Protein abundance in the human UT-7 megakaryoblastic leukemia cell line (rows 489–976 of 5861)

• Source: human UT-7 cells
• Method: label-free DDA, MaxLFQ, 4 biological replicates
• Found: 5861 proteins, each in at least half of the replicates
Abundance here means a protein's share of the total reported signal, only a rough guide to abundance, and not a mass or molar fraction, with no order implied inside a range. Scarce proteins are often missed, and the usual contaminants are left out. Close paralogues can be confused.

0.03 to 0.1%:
symbol	description
ACO2	Aconitate hydratase, mitochondrial
ACTR2	Actin-related protein 2
AHSA1	Activator of 90 kDa heat shock protein ATPase homolog 1
AKR1A1	Aldo-keto reductase family 1 member A1
ALDH18A1	Delta-1-pyrroline-5-carboxylate synthase
ALYREF	THO complex subunit 4
ANXA5	Annexin A5
AP2A1	AP-2 complex subunit alpha-1
APOE	Apolipoprotein E
ARPC1B	Actin-related protein 2/3 complex subunit 1B
ARPC2	Actin-related protein 2/3 complex subunit 2
ATXN2L	Ataxin-2-like protein
BANF1	Barrier-to-autointegration factor
BOLA2	BolA-like protein 2
BTF3	Transcription factor BTF3
BTK	Tyrosine-protein kinase BTK
BUB3	Mitotic checkpoint protein BUB3
BZW2	eIF5-mimic protein 1
CAD	Multifunctional protein CAD
CALU	Calumenin
CAPRIN1	Caprin-1
CAPZA2	F-actin-capping protein subunit alpha-2
CBX3	Chromobox protein homolog 3
CDC5L	Cell division cycle 5-like protein
CHCHD3	MICOS complex subunit MIC19
CHORDC1	Cysteine and histidine-rich domain-containing protein 1
CLINT1	Clathrin interactor 1
CLTA	Clathrin light chain A
CLUH	Clustered mitochondria protein homolog
CMPK1	UMP-CMP kinase
CNDP2	Cytosolic non-specific dipeptidase
COPB2	Coatomer subunit beta'
CORO1C	Coronin-1C
COTL1	Coactosin-like protein
COX4I1	Cytochrome c oxidase subunit 4 isoform 1, mitochondrial
CPT1A	Carnitine O-palmitoyltransferase 1, liver isoform
CSNK2A1/CSNK2A3	Casein kinase II subunit alpha
CSTB	Cystatin-B
CTNNA1	Catenin alpha-1
CTNND1	Catenin delta-1
CTPS1	CTP synthase 1
DCTN1	Dynactin subunit 1
DDX18	ATP-dependent RNA helicase DDX18
DDX46	Probable ATP-dependent RNA helicase DDX46
DDX6	Probable ATP-dependent RNA helicase DDX6
DEK	Protein DEK
DKC1	H/ACA ribonucleoprotein complex subunit DKC1
DNAJB1	DnaJ homolog subfamily B member 1
DNAJC8	DnaJ homolog subfamily C member 8
DNM1L	Dynamin-1-like protein
DOCK8	Dedicator of cytokinesis protein 8
EIF2S2	Eukaryotic translation initiation factor 2 subunit 2
EIF3D	Eukaryotic translation initiation factor 3 subunit D
EIF3E	Eukaryotic translation initiation factor 3 subunit E
EIF3F	Eukaryotic translation initiation factor 3 subunit F
EIF3J	Eukaryotic translation initiation factor 3 subunit J
EIF4A3	Eukaryotic initiation factor 4A-III
EIF4G2	Eukaryotic translation initiation factor 4 gamma 2
ERH	Enhancer of rudimentary homolog
ESD	S-formylglutathione hydrolase
FARSB	Phenylalanine--tRNA ligase beta subunit
FAU	Ubiquitin-like FUBI-ribosomal protein eS30 fusion protein
FKBP1A	Peptidyl-prolyl cis-trans isomerase FKBP1A
FKBP3	Peptidyl-prolyl cis-trans isomerase FKBP3
FUBP1	Far upstream element-binding protein 1
G3BP2	Ras GTPase-activating protein-binding protein 2
GEMIN5	Gem-associated protein 5
GLO1	Lactoylglutathione lyase
GLOD4	Glyoxalase domain-containing protein 4
GLRX3	Glutaredoxin-3
GNAI2	Guanine nucleotide-binding protein G(i) subunit alpha-2
GNB1	Guanine nucleotide-binding protein G(I)/G(S)/G(T) subunit beta-1
GSTO1	Glutathione S-transferase omega-1
H2AC11/H2AC14/H2AC12/…	Histone H2A type 1
H2AZ2/H2AZ1	Histone H2A.V
H2BC21/H2BC11/H2BC3/…	Histone H2B type 2-E
H3-7	Histone H3-7
HADHA	Trifunctional enzyme subunit alpha, mitochondrial
HCFC1	Host cell factor 1
HNRNPDL	Heterogeneous nuclear ribonucleoprotein D-like
HNRNPH3	Heterogeneous nuclear ribonucleoprotein H3
HNRNPUL1	Heterogeneous nuclear ribonucleoprotein U-like protein 1
HSD17B10	3-hydroxyacyl-CoA dehydrogenase type-2
IDH1	Isocitrate dehydrogenase [NADP] cytoplasmic
INPP5D	Phosphatidylinositol 3,4,5-trisphosphate 5-phosphatase 1
IQGAP2	Ras GTPase-activating-like protein IQGAP2
IRF2BP2	Interferon regulatory factor 2-binding protein 2
ITGA2B	Integrin alpha-IIb
ITGB1	Integrin beta-1
KIF5B	Kinesin-1 heavy chain
KTN1	Kinectin
LAP3	Cytosol aminopeptidase
LRRC47	Leucine-rich repeat-containing protein 47
LYAR	Cell growth-regulating nucleolar protein
MAPRE1	Microtubule-associated protein RP/EB family member 1
MSH6	DNA mismatch repair protein Msh6
MTPN	Myotrophin
MYL6	Myosin light polypeptide 6
NACA	Nascent polypeptide-associated complex subunit alpha, muscle-specific form
NANS	N-acetylneuraminate-9-phosphate synthase
NARS1	Asparagine--tRNA ligase, cytoplasmic
NAT10	RNA cytidine acetyltransferase
NHERF1	Na(+)/H(+) exchange regulatory cofactor NHE-RF1
NOP2	28S rRNA (cytosine(4447)-C(5))-methyltransferase
NSFL1C	NSFL1 cofactor p47
NUP153	Nuclear pore complex protein Nup153
NUP93	Nuclear pore complex protein Nup93
PABPC4	Polyadenylate-binding protein 4
PDCD6IP	Programmed cell death 6-interacting protein
PDLIM1	PDZ and LIM domain protein 1
PFKP	ATP-dependent 6-phosphofructokinase, platelet type
PGAM5	Serine/threonine-protein phosphatase PGAM5, mitochondrial
PLEC	Plectin
PNN	Pinin
PRDX3	Thioredoxin-dependent peroxide reductase, mitochondrial
PRDX4	Peroxiredoxin-4
PSAP	Prosaposin
PSMA6	Proteasome subunit alpha type-6
PSMA7	Proteasome subunit alpha type-7
PSMC1	26S proteasome regulatory subunit 4
PSMC2	26S proteasome regulatory subunit 7
PSMC3	26S proteasome regulatory subunit 6A
PSMC5	26S proteasome regulatory subunit 8
PSMC6	26S proteasome regulatory subunit 10B
PSMD13	26S proteasome non-ATPase regulatory subunit 13
PSMD3	26S proteasome non-ATPase regulatory subunit 3
PSMD7	26S proteasome non-ATPase regulatory subunit 7
PTPRC	Receptor-type tyrosine-protein phosphatase C
PUM3	Pumilio homolog 3
QARS1	Glutamine--tRNA ligase
RAB14	Ras-related protein Rab-14
RAB1A	Ras-related protein Rab-1A
RAB7A	Ras-related protein Rab-7a
RAC2	Ras-related C3 botulinum toxin substrate 2
RALY	RNA-binding protein Raly
RANGAP1	Ran GTPase-activating protein 1
RBM14	RNA-binding protein 14
RBM39	RNA-binding protein 39
RCC1	Regulator of chromosome condensation
RHOG	Rho-related GTP-binding protein RhoG
RPL13A	Large ribosomal subunit protein uL13
RPL21	Large ribosomal subunit protein eL21
RPL22	Large ribosomal subunit protein eL22
RPL30	Large ribosomal subunit protein eL30
RPL32	Large ribosomal subunit protein eL32
RPL35A	Large ribosomal subunit protein eL33
RPS21	Small ribosomal subunit protein eS21
RPS28	Small ribosomal subunit protein eS28
RRP1B	Ribosomal RNA processing protein 1 homolog B
SAE1	SUMO-activating enzyme subunit 1
SAFB	Scaffold attachment factor B1
SARS1	Serine--tRNA ligase, cytoplasmic
SARS2	Serine--tRNA ligase, mitochondrial
SEC31A	Protein transport protein Sec31A
SEPTIN2	Septin-2
SEPTIN7	Septin-7
SF3A3	Splicing factor 3A subunit 3
SH3BGRL	Adapter SH3BGRL
SKP1	S-phase kinase-associated protein 1
SLC25A3	Solute carrier family 25 member 3
SMARCC2	SWI/SNF complex subunit SMARCC2
SMC1A	Structural maintenance of chromosomes protein 1A
SMC3	Structural maintenance of chromosomes protein 3
SNRNP70	U1 small nuclear ribonucleoprotein 70 kDa
SNRPA	U1 small nuclear ribonucleoprotein A
SNU13	NHP2-like protein 1
SOD2	Superoxide dismutase [Mn], mitochondrial
SON	Protein SON
SP100	Nuclear autoantigen Sp-100
SRI	Sorcin
SRM	Spermidine synthase
SRP68	Signal recognition particle subunit SRP68
SRSF2	Serine/arginine-rich splicing factor 2
SSRP1	FACT complex subunit SSRP1
STAT5A	Signal transducer and activator of transcription 5A
STT3A	Dolichyl-diphosphooligosaccharide--protein glycosyltransferase subunit STT3A
SUB1	Activated RNA polymerase II transcriptional coactivator p15
SUGT1	Protein SGT1 homolog
SULT1A3	Sulfotransferase 1A3
SUPT5H	Transcription elongation factor SPT5
TBCA	Tubulin-specific chaperone A
TBCB	Tubulin-folding cofactor B
TECR	Very-long-chain enoyl-CoA reductase
TNPO1	Transportin-1
TOP2B	DNA topoisomerase 2-beta
TPP2	Tripeptidyl-peptidase 2
TRA2B	Transformer-2 protein homolog beta
TTLL12	Tubulin--tyrosine ligase-like protein 12
TXNL1	Thioredoxin-like protein 1
TYMS	Thymidylate synthase
U2SURP	U2 snRNP-associated SURP motif-containing protein
UBAP2L	Ubiquitin-associated protein 2-like
UHRF1	E3 ubiquitin-protein ligase UHRF1
UNC13D	Protein unc-13 homolog D
UQCRC1	Cytochrome b-c1 complex subunit 1, mitochondrial
UQCRC2	Cytochrome b-c1 complex subunit 2, mitochondrial
USP14	Ubiquitin carboxyl-terminal hydrolase 14
VRK1	Serine/threonine-protein kinase VRK1
XPO5	Exportin-5

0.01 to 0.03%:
symbol	description
ABCF2	ATP-binding cassette sub-family F member 2
ACADVL	Very long-chain specific acyl-CoA dehydrogenase, mitochondrial
ACAT2	Acetyl-CoA acetyltransferase, cytosolic
ACOT7	Cytosolic acyl coenzyme A thioester hydrolase
ACSL4	Long-chain-fatty-acid--CoA ligase 4
ADH5	Alcohol dehydrogenase class-3
ADSL	Adenylosuccinate lyase
ADSS2	Adenylosuccinate synthetase isozyme 2
AIMP1	Aminoacyl tRNA synthase complex-interacting multifunctional protein 1
AIMP2	Aminoacyl tRNA synthase complex-interacting multifunctional protein 2
ANP32E	Acidic leucine-rich nuclear phosphoprotein 32 family member E
ANPEP	Aminopeptidase N
ANXA11	Annexin A11
ANXA4	Annexin A4
AP2B1	AP-2 complex subunit beta
API5	Apoptosis inhibitor 5
ARCN1	Coatomer subunit delta
ARHGAP1	Rho GTPase-activating protein 1
ARHGEF1	Rho guanine nucleotide exchange factor 1
ARPC4	Actin-related protein 2/3 complex subunit 4
ATP5IF1	ATPase inhibitor, mitochondrial
ATP5PB	ATP synthase peripheral stalk subunit b, mitochondrial
ATP5PD	ATP synthase peripheral stalk subunit d, mitochondrial
ATP6V1A	V-type proton ATPase catalytic subunit A
BAG2	BAG family molecular chaperone regulator 2
BAG6	Large proline-rich protein BAG6
BCCIP	BRCA2 and CDKN1A-interacting protein
BLVRA	Biliverdin reductase A
BRD4	Bromodomain-containing protein 4
BRIX1	Ribosome biogenesis protein BRX1 homolog
BTF3L4	Transcription factor BTF3 homolog 4
BZW1	eIF5-mimic protein 2
CAPN1	Calpain-1 catalytic subunit
CARM1	Histone-arginine methyltransferase CARM1
CAST	Calpastatin
CBX5	Chromobox protein homolog 5
CCAR1	Cell division cycle and apoptosis regulator protein 1
CCDC124	Coiled-coil domain-containing protein 124
CD109	CD109 antigen
CHERP	Calcium homeostasis endoplasmic reticulum protein
CIAPIN1	Anamorsin
CIP29	CIP29 protein
CNN2	Calponin-2
CNOT1	CCR4-NOT transcription complex subunit 1
COLGALT1	Procollagen galactosyltransferase 1
COPS2	COP9 signalosome complex subunit 2
CORO1A	Coronin-1A
CORO7	Coronin-7
COX5A	Cytochrome c oxidase subunit 5A, mitochondrial
CPSF6	Cleavage and polyadenylation specificity factor subunit 6
CTSB	Cathepsin B
CTSD	Cathepsin D
CUL4A	Cullin-4A
CYB5R3	NADH-cytochrome b5 reductase 3
DCTN2	Dynactin subunit 2
DCTPP1	dCTP pyrophosphatase 1
DDAH2	Putative hydrolase DDAH2
DDT/DDTL	D-dopachrome decarboxylase
DECR1	2,4-dienoyl-CoA reductase [(3E)-enoyl-CoA-producing], mitochondrial
DIS3	Exosome complex exonuclease RRP44
DNAJA2	DnaJ homolog subfamily A member 2
DNAJC7	DnaJ homolog subfamily C member 7
DNAJC9	DnaJ homolog subfamily C member 9
DPP3	Dipeptidyl peptidase 3
DRG1	Developmentally-regulated GTP-binding protein 1
ECHS1	Enoyl-CoA hydratase, mitochondrial
ECPAS	Proteasome adapter and scaffold protein ECM29
EDC4	Enhancer of mRNA-decapping protein 4
EDF1	Endothelial differentiation-related factor 1
EEA1	Early endosome antigen 1
EIF1	Eukaryotic translation initiation factor 1
EIF1AY	Eukaryotic translation initiation factor 1A, Y-chromosomal
EIF3H	Eukaryotic translation initiation factor 3 subunit H
EIF3K	Eukaryotic translation initiation factor 3 subunit K
EIF3M	Eukaryotic translation initiation factor 3 subunit M
EIF4E	Eukaryotic translation initiation factor 4E
EIF6	Eukaryotic translation initiation factor 6
ELOB	Elongin-B
EPB41	Protein 4.1
EPS15	Epidermal growth factor receptor substrate 15
ERMP1	Endoplasmic reticulum metallopeptidase 1
ERP29	Endoplasmic reticulum resident protein 29
ERP44	Endoplasmic reticulum resident protein 44
ETF1	Eukaryotic peptide chain release factor subunit 1
ETFB	Electron transfer flavoprotein subunit beta
FAH	Fumarylacetoacetase
FARSA	Phenylalanine--tRNA ligase alpha subunit
FDPS	Farnesyl pyrophosphate synthase
FEN1	Flap endonuclease 1
FLNB	Filamin-B
FLOT1	Flotillin-1
FLOT2	Flotillin-2
FUBP3	Far upstream element-binding protein 3
FXR1	RNA-binding protein FXR1
G6PD	Glucose-6-phosphate 1-dehydrogenase
GFPT1	Glutamine--fructose-6-phosphate aminotransferase [isomerizing] 1
GLUD1	Glutamate dehydrogenase 1, mitochondrial
GMFG	Glia maturation factor gamma
GRAP2	GRB2-related adapter protein 2
GRB2	Growth factor receptor-bound protein 2
GSR	Glutathione reductase, mitochondrial
GTPBP4	GTP-binding protein 4
H3C1	Histone H3.1
HADHB	Trifunctional enzyme subunit beta, mitochondrial
HARS1	Histidine--tRNA ligase, cytoplasmic
HCLS1	Hematopoietic lineage cell-specific protein
HEATR1	HEAT repeat-containing protein 1
HMGN1	Non-histone chromosomal protein HMG-14
HPRT1	Hypoxanthine-guanine phosphoribosyltransferase
HSD17B4	Peroxisomal multifunctional enzyme type 2
IDE	Insulin-degrading enzyme
IDH2	Isocitrate dehydrogenase [NADP], mitochondrial
IDH3A	Isocitrate dehydrogenase [NAD] subunit alpha, mitochondrial
KIF11	Kinesin-like protein KIF11
KPNA1	Importin subunit alpha-5
KRI1	Protein KRI1 homolog
LBR	Delta(14)-sterol reductase LBR
LCP2	Lymphocyte cytosolic protein 2
LETM1	Mitochondrial proton/calcium exchanger protein
LMAN2	Vesicular integral-membrane protein VIP36
LYN	Tyrosine-protein kinase Lyn
MAGOHB/MAGOH	Protein mago nashi homolog 2
MAP4	Microtubule-associated protein
MAT2B	Methionine adenosyltransferase 2 subunit beta
MBNL1	Muscleblind-like protein 1
MDN1	Midasin
METAP1	Methionine aminopeptidase 1
MPP1	55 kDa erythrocyte membrane protein
MRTO4	mRNA turnover protein 4 homolog
MSH2	DNA mismatch repair protein Msh2
MTA2	Metastasis-associated protein MTA2
MTDH	Protein LYRIC
MTREX	Exosome RNA helicase MTR4
MYL12A	Myosin regulatory light chain 12A
MYO1F	Unconventional myosin-If
NAMPT	Nicotinamide phosphoribosyltransferase
NAP1L4	Nucleosome assembly protein 1-like 4
NCAPD2	Condensin complex subunit 1
NDUFS3	NADH dehydrogenase [ubiquinone] iron-sulfur protein 3, mitochondrial
NME1	Nucleoside diphosphate kinase A
NNT	NAD(P) transhydrogenase, mitochondrial
NOMO2/NOMO3	BOS complex subunit NOMO2
NRDC	Nardilysin
NSF	Vesicle-fusing ATPase
NSUN2	RNA cytosine C(5)-methyltransferase NSUN2
NUDT21	Cleavage and polyadenylation specificity factor subunit 5
NUDT5	ADP-sugar pyrophosphatase
NUP155	Nuclear pore complex protein Nup155
NUP205	Nuclear pore complex protein Nup205
NUP50	Nuclear pore complex protein Nup50
NUP98	Nuclear pore complex protein Nup98-Nup96
NUTF2	Nuclear transport factor 2
OPA1	Dynamin-like GTPase OPA1, mitochondrial
PAFAH1B3	Platelet-activating factor acetylhydrolase IB subunit alpha1
PCM1	Pericentriolar material 1 protein
PDCD11	Protein RRP5 homolog
PDCD4	Programmed cell death protein 4
PDS5A	Sister chromatid cohesion protein PDS5 homolog A
PECAM1	Platelet endothelial cell adhesion molecule
PEPD	Xaa-Pro dipeptidase
PFDN2	Prefoldin subunit 2
PFDN5	Prefoldin subunit 5
PFDN6	Prefoldin subunit 6
PFKM	ATP-dependent 6-phosphofructokinase, muscle type
PGM2	Phosphopentomutase
PICALM	Phosphatidylinositol-binding clathrin assembly protein
PIN1	Peptidyl-prolyl cis-trans isomerase NIMA-interacting 1
PKLR	Pyruvate kinase PKLR
PKN1	Serine/threonine-protein kinase N1
PML	Protein PML
PMPCA	Mitochondrial-processing peptidase subunit alpha
POLR2A	DNA-directed RNA polymerase II subunit RPB1
PPM1G	Protein phosphatase 1G
PPP1R12A	Protein phosphatase 1 regulatory subunit 12A
PPP2CA	Serine/threonine-protein phosphatase 2A catalytic subunit alpha isoform
PPP5C	Serine/threonine-protein phosphatase 5
PREP	Prolyl endopeptidase
PRKAR1A	cAMP-dependent protein kinase type I-alpha regulatory subunit
PRMT5	Protein arginine N-methyltransferase 5
PRPF40A	Pre-mRNA-processing factor 40 homolog A
PRPF6	Pre-mRNA-processing factor 6
PRPS1	Ribose-phosphate pyrophosphokinase 1
PSMA2	Proteasome subunit alpha type-2
PSMA3	Proteasome subunit alpha type-3
PSMA4	Proteasome subunit alpha type-4
PSMB1	Proteasome subunit beta type-1
PSMB2	Proteasome subunit beta type-2
PSMB5	Proteasome subunit beta type-5
PSMB7	Proteasome subunit beta type-7
PSMD12	26S proteasome non-ATPase regulatory subunit 12
PSMD6	26S proteasome non-ATPase regulatory subunit 6
PSME2	Proteasome activator complex subunit 2
PSME3	Proteasome activator complex subunit 3
PSPC1	Paraspeckle component 1
PUF60	Poly(U)-binding-splicing factor PUF60
PYGL	Glycogen phosphorylase, liver form
RAB10	Ras-related protein Rab-10
RAB5C	Ras-related protein Rab-5C
RAB8A	Ras-related protein Rab-8A
RAD50	DNA repair protein RAD50
RASAL3	RAS protein activator like-3
RBM25	RNA-binding protein 25
RBM28	RNA-binding protein 28
RBM3	RNA-binding protein 3
RNPEP	Aminopeptidase B
RPA1	Replication protein A 70 kDa DNA-binding subunit
RPL36	Large ribosomal subunit protein eL36
RPL36AL	Ribosomal protein eL42-like
RPS24	Small ribosomal subunit protein eS24
RPS26/RPS26P11	Small ribosomal subunit protein eS26
RPS29	Small ribosomal subunit protein uS14
RPS6KA1	Ribosomal protein S6 kinase alpha-1
RRP12	RRP12-like protein
RTN4	Reticulon-4
RTRAF	RNA transcription, translation and transport factor protein
SAP18	Histone deacetylase complex subunit SAP18
SART1	U4/U6.U5 tri-snRNP-associated protein 1
SART3	Spliceosome associated factor 3, U4/U6 recycling protein
SCP2	Sterol carrier protein 2
SEC22B	Vesicle-trafficking protein SEC22b
SEC23B	Protein transport protein Sec23B
SEC61A1	Protein transport protein Sec61 subunit alpha isoform 1
SEC63	Translocation protein SEC63 homolog
SEPTIN6	Septin-6
SH3GL1	Endophilin-A2
SH3GLB1	Endophilin-B1
SLC1A5	Neutral amino acid transporter B(0)
SLC3A2	Amino acid transporter heavy chain SLC3A2
SLIRP	SRA stem-loop-interacting RNA-binding protein, mitochondrial
SMARCA4	SWI/SNF-related matrix-associated actin-dependent regulator of chromatin subfamily A member 4
SMARCA5	SWI/SNF-related matrix-associated actin-dependent regulator of chromatin subfamily A member 5
SMARCC1	SWI/SNF complex subunit SMARCC1
SMC2	Structural maintenance of chromosomes protein 2
SMC4	Structural maintenance of chromosomes protein 4
SMCHD1	Structural maintenance of chromosomes flexible hinge domain-containing protein 1
SNRNP40	U5 small nuclear ribonucleoprotein 40 kDa protein
SNRPA1	U2 small nuclear ribonucleoprotein A'
SNRPB2	U2 small nuclear ribonucleoprotein B''
SNRPG/SNRPGP15	Small nuclear ribonucleoprotein G
SNX3	Sorting nexin-3
SPN	Leukosialin
SPTA1	Spectrin alpha chain, erythrocytic 1
SPTB	Spectrin beta chain, erythrocytic
SRP14	Signal recognition particle 14 kDa protein
SRP54	Signal recognition particle subunit SRP54
SRP72	Signal recognition particle subunit SRP72
SRP9	Signal recognition particle 9 kDa protein
SRSF9	Serine/arginine-rich splicing factor 9
SSBP1	Single-stranded DNA-binding protein, mitochondrial
SSR4	Translocon-associated protein subunit delta
STOM	Stomatin
STOML2	Stomatin-like protein 2, mitochondrial
STXBP2	Syntaxin-binding protein 2
TAF15	TATA-binding protein-associated factor 2N
TARDBP	TAR DNA-binding protein 43
TBCE	Tubulin-specific chaperone E
TCEA1	Transcription elongation factor A protein 1
TCERG1	Transcription elongation regulator 1
TFAM	Transcription factor A, mitochondrial
THOC2	THO complex subunit 2
TIMM50	Mitochondrial import inner membrane translocase subunit TIM50
TMSB10	Thymosin beta-10
TNPO3	Transportin-3
TOMM40	Mitochondrial import receptor subunit TOM40 homolog
TOMM70	Mitochondrial import receptor subunit TOM70
TPD52L2	Tumor protein D54
TSN	Translin
TXNDC17	Thioredoxin domain-containing protein 17
UBA6	Ubiquitin-like modifier-activating enzyme 6
UBE2D3/UBE2D2	Ubiquitin-conjugating enzyme E2 D3
UBE2I	SUMO-conjugating enzyme UBC9
UBE2M	NEDD8-conjugating enzyme Ubc12
UBE2V1	Ubiquitin-conjugating enzyme E2 variant 1
UBL5	Ubiquitin-like protein 5
UBXN7	UBX domain-containing protein 7
UGGT1	UDP-glucose:glycoprotein glucosyltransferase 1
USO1	General vesicular transport factor p115
USP15	Ubiquitin carboxyl-terminal hydrolase 15
USP39	Ubiquitin carboxyl-terminal hydrolase 39
VAV1	Proto-oncogene vav
VBP1	Prefoldin subunit 3
VDAC3	Non-selective voltage-gated ion channel VDAC3
WBP11	WW domain-binding protein 11
XRN2	5'-3' exoribonuclease 2
YBX3	Y-box-binding protein 3
YTHDF2	YTH domain-containing family protein 2
YWHAH	14-3-3 protein eta
ZC3H15	Zinc finger CCCH domain-containing protein 15
ZNF207	BUB3-interacting and GLEBS motif-containing protein ZNF207